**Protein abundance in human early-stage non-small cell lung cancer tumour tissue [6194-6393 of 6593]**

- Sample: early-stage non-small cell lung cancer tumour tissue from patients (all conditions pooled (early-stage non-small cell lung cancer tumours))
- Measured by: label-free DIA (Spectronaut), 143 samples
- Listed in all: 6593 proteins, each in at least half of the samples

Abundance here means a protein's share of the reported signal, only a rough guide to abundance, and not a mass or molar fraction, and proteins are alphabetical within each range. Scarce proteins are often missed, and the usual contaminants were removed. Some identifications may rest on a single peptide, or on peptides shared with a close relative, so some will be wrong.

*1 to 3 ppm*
- AASDH
- ABCC4
- ABCC5
- ACTL8
- ADAMTS12
- ALG3
- ANGPTL4
- ANXA10
- AOX1
- AP1S3
- APOBEC3F
- ARG1
- ARHGAP29
- ARHGAP42
- ARSB
- ARVCF
- AS3MT
- ASB9
- ATG2B
- ATG9A
- ATP6V1C2
- ATP7A
- B3GLCT
- BCL2
- BPTF
- BSDC1
- C16orf87
- C5orf22
- CAB39L
- CACHD1
- CAPN9
- CASP9
- CCDC80
- CD5
- CES2
- CHN1
- CILP
- CNRIP1
- CNTN1
- CPE
- CST1/CST2/CST4
- CTSK
- DICER1
- DIPK2A
- EHBP1
- ELAPOR2
- EPHB3
- ERBB3
- FAAH
- FAM83A
- FAM98C
- FLCN
- FLVCR1
- FMNL3
- FOXJ3
- FRAS1
- FUT3/FUT5
- GALNT10
- GAN
- GDF10
- GDPD1
- GFRA3
- GK
- GKN2
- GPC3
- GSDMA
- GUF1
- HHLA2
- HKDC1
- HMGCS2
- HS2ST1
- HSPA12A
- INA
- IPO8
- ITPKC
- KCTD18
- KDM3A
- KIF2C
- KLK14
- LIMS2
- LMBRD1
- LOXL1
- LPCAT4
- LRP4
- LRRC20
- LSAMP
- MAD2L2
- MAMDC2
- MAPK8
- METTL2B
- MGAM
- MMP7
- MRTFB
- MSI1
- MSRA
- MT-ATP6
- MTA3
- MTHFR
- MUC13
- MUC5AC
- NAT1
- NCKIPSD
- NELL1
- NEO1
- NF1
- NFASC
- NFKBIE
- NOA1
- NPR3
- NPTX1
- NSUN5
- NTHL1
- NUMBL
- ORC3
- PAEP
- PAFAH1B2
- PALM2AKAP2
- PARS2
- PATJ
- PCOLCE2
- PDK4
- PGAP1
- PHKA1
- PIAS3
- PLAT
- PLAUR
- PLCB4
- PLEKHA7
- PLLP
- PLXNA1
- PNPLA4
- PPIG
- PPP1R11
- PRC1
- PRKCA
- PRKD1
- PRMT6
- PROC
- PROM1
- PRXL2B
- PTX3
- RAI1
- RAP1GAP
- RHCG
- RIPK3
- RNF113A
- RPP30
- RPS6KA5
- RRAGC
- SARAF
- SCGB3A2
- SEMA4C
- SERGEF
- SERPINB2
- SIDT2
- SIPA1L1
- SLAMF7
- SLC25A15
- SLC35E1
- SLC38A9
- SLC44A1
- SLC4A7
- SLC6A14
- SMIM22
- SORCS2
- SPATA18
- ST3GAL6
- SUFU
- SULT1B1
- TACC3
- TAMM41
- TAP2
- TBC1D30
- TK1
- TLR3
- TMEM245
- TMEM30B
- TOR1B
- TPBG
- TPRN
- TRAF4
- TRMT1
- TRMT5
- TRPC6
- TTC9C
- UBE2L6
- UBXN8
- UTP4
- UXT
- VIRMA
- VMA22
- VNN1
- VPS4A
- WDR13
- WNT5A
- XDH
- YBX2
- ZFAND2B
- ZGPAT
- ZMIZ1/ZMIZ2